**Daphnia magna APZ42_014654 Peptidase S1 domain-containing protein**

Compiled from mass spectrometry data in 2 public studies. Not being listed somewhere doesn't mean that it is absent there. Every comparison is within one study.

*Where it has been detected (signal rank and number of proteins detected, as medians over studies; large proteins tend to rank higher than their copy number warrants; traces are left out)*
* gut: #220 of 5000 (1 study)
* whole body: #490 of 4400 (1 study)
* whole organism: #890 of 2300 (1 study)